## YMR196W Uncharacterized protein YMR196W, Saccharomyces cerevisiae

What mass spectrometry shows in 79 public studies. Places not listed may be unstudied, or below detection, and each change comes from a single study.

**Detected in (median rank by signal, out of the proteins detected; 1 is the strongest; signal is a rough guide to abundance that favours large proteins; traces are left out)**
meiotic cells [#260 of 2600 (1 study)]
colonies [#700 of 2500 (1 study)]
cultured cells [#940 of 3100 (65 studies, middle half 670 to 1300)]

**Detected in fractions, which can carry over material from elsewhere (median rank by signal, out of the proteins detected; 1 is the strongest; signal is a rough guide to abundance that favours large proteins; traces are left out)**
cultured cells, chromatin [#1200 of 4600 (1 study)]

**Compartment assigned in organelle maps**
cytosol [yeast cells]

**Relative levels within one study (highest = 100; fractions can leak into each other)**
fractions of cultured cells: whole 100, carbonate-washed membranes 39, ER membranes, Rtn1 immunoisolation 33, crude membranes 31

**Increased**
tunicamycin (4 h) vs untreated, in rpn4 deletion cells [wild-type Saccharomyces cerevisiae cells grown in SCD medium]: 10x (n=4)
37 °C for 30 min vs 25 °C [soluble fraction of Saccharomyces cerevisiae cultures]: 3.8x (n=6)
37 °C for 30 min then recovery at 25 °C vs 25 °C [soluble fraction of Saccharomyces cerevisiae cultures]: 5.6x (n=3)
42 °C for 30 min then recovery at 25 °C vs 25 °C [soluble fraction of Saccharomyces cerevisiae cultures]: 2.6x (n=3)
37 °C for 30 min vs 25 °C [insoluble pellet fraction of Saccharomyces cerevisiae cultures]: 13x (n=3)
nitrogen limitation (C/N 30) vs carbon limitation [Saccharomyces cerevisiae chemostat cultures at dilution rate 0.2 per hour]: 1.3x (n=2)
nitrogen limitation (C/N 50) vs carbon limitation [Saccharomyces cerevisiae chemostat cultures at dilution rate 0.2 per hour]: 1.5x (n=2)
heat stress 37 °C for 30 min vs 25 °C, both with bortezomib [Saccharomyces cerevisiae cells in culture, treated with bortezomib]: 2.1x (n=3)
ups1Δ vs wild type [Saccharomyces cerevisiae cells grown in synthetic complete glucose medium]: 1.6x (n=4)
Zeocin vs untreated, in wild-type cells [chromatin fraction of alpha-factor G1-arrested Saccharomyces cerevisiae cells]: 1.3x (n=3)
42 °C for 60 min vs 25 °C, wild type [Saccharomyces cerevisiae cells]: 3.9x (n=3)
37 °C for 60 min vs 25 °C, wild type [Saccharomyces cerevisiae cells]: 9.7x (n=2)
42 °C for 30 min vs 25 °C, control strain [Saccharomyces cerevisiae anchor-away strain cells]: quantified only in Control 42C (n=3)
10 h vs 0 h in sporulation medium [diploid SK1 budding yeast cells]: 1.8x (n=3)
spe1 deletion vs wild type, both under 6 h nitrogen starvation [Saccharomyces cerevisiae BY4741 yeast cells]: 1.8x (n=4)
41°C for 4 h vs 25°C, in wild-type [Saccharomyces cerevisiae BY4741 cells grown in YPD]: 3.8x (n=3)
heat stress (39 C) vs unstressed [formaldehyde cross-linked total lysate (low-speed clarified) of Saccharomyces cerevisiae cells expressing Myc-tagged Tpk3]: 2.3x (n=3)
heat stress (39 C) vs unstressed, supernatant fraction [high-speed sedimentation fractions of cross-linked lysate of Saccharomyces cerevisiae cells expressing Myc-tagged Tpk3]: 2.1x (n=3)
2 h glycerol at 37°C vs glucose, wild type [Saccharomyces cerevisiae BY4741 cells]: 4.4x (n=4)
8 mM DTT (2 h) vs untreated [whole-cell homogenate of Saccharomyces cerevisiae (strain SSY122) cells grown in SCD medium]: quantified only in DTT (n=3)
2 ug/ml tunicamycin (3 h) vs untreated [whole-cell homogenate of Saccharomyces cerevisiae (strain SSY122) cells grown in SCD medium]: quantified only in tunicamycin (n=3)
ethanol vs glucose as carbon source, wild type [Saccharomyces cerevisiae cells]: 14x (n=4)
prior heat shock vs no heat shock, 1 h glucose starvation [haploid Saccharomyces cerevisiae cells grown in SCD medium]: 1.7x (n=4)
prior heat shock vs no heat shock, 20 h glucose starvation [haploid Saccharomyces cerevisiae cells grown in SCD medium]: 1.7x (n=4)
prior heat shock vs no heat shock, 1 h glucose starvation with antimycin A [haploid Saccharomyces cerevisiae cells grown in SCD medium]: 1.8x (n=4)
prior heat shock vs no heat shock, 20 h glucose starvation with antimycin A [haploid Saccharomyces cerevisiae cells grown in SCD medium]: 2x (n=4)

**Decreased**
whi2 deletion vs wild type [Saccharomyces cerevisiae P1 strain colonies grown 4 days on GMA medium]: 1.6x (n=3)
psr1 psr2 double deletion vs wild type [Saccharomyces cerevisiae P1 strain colonies grown 4 days on GMA medium]: 1.9x (n=3)
Hsf1 depletion with Msn2/Msn4 deletion vs wild type, at 37 °C for 60 min [Saccharomyces cerevisiae cells]: quantified only in WT pellet 37C (n=3)
Hsf1 depletion with Msn2/Msn4 deletion vs wild type, at 42 °C for 60 min [Saccharomyces cerevisiae cells]: quantified only in WT pellet 42C (n=3)
Hsf1 depletion with Msn2/Msn4 deletion vs wild type, at 25 °C [Saccharomyces cerevisiae cells]: 12x (n=3)
Hsf1 depletion with Msn2/Msn4 deletion vs control strain, at 37 °C for 30 min [Saccharomyces cerevisiae anchor-away strain cells]: quantified only in Control 37C (n=3)
Hsf1 depletion with Msn2/Msn4 deletion vs control strain, at 42 °C for 30 min [Saccharomyces cerevisiae anchor-away strain cells]: quantified only in Control 42C (n=3)
2 h recovery vs YPE growth, wild type [Saccharomyces cerevisiae cells]: 1.9x (n=3)
pho81 deletion vs wild type, both under phosphate starvation [Saccharomyces cerevisiae W303-derived yeast cells]: 2.1x (n=3)
atg13 pho81 double deletion vs wild type, both under phosphate starvation [Saccharomyces cerevisiae W303-derived yeast cells]: 1.9x (n=3)
oleate vs glucose as carbon source [whole cells of Saccharomyces cerevisiae strain BY4741]: 1.7x (n=4)

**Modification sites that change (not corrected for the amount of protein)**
S1016 phosphorylation (Q04336): rapamycin for 1 h vs untreated, in npr1 deletion cells [Saccharomyces cerevisiae cells grown in synthetic dextrose complete medium]: 1.6x higher (n=3)
S1016 phosphorylation (Q04336): nitrogen starvation vs exponential growth, wild type [Saccharomyces cerevisiae wild-type cells grown in synthetic dextrose complete medium]: 2.5x higher (n=6)
S1016 phosphorylation (Q04336): starvation vs exponential growth [Saccharomyces cerevisiae BY4741 cells]: 11x higher (n=2)
S1017 phosphorylation (Q04336): nitrogen starvation vs exponential growth, wild type [Saccharomyces cerevisiae wild-type cells grown in synthetic dextrose complete medium]: 3.8x higher (n=6)
S1017 phosphorylation (Q04336): starvation vs exponential growth [Saccharomyces cerevisiae BY4741 cells]: 2.6x higher (n=2)
S197 phosphorylation (Q04336): rapamycin for 1 h vs untreated, in npr1 deletion cells [Saccharomyces cerevisiae cells grown in synthetic dextrose complete medium]: 1.9x higher (n=3)
S984 phosphorylation (Q04336): nitrogen starvation vs exponential growth, wild type [Saccharomyces cerevisiae wild-type cells grown in synthetic dextrose complete medium]: 1.9x lower (n=6)
S984 phosphorylation (Q04336): starvation vs exponential growth [Saccharomyces cerevisiae BY4741 cells]: 6x higher (n=2)
T1013 phosphorylation (Q04336): 8 days of starvation vs exponential growth, both untreated [Saccharomyces cerevisiae cells grown in SD medium]: 3.3x higher (n=3)
T1013 phosphorylation (Q04336): nitrogen starvation vs exponential growth, wild type [Saccharomyces cerevisiae wild-type cells grown in synthetic dextrose complete medium]: 3x higher (n=6)
T1013 phosphorylation (Q04336): starvation vs exponential growth [Saccharomyces cerevisiae BY4741 cells]: 3.2x higher (n=2)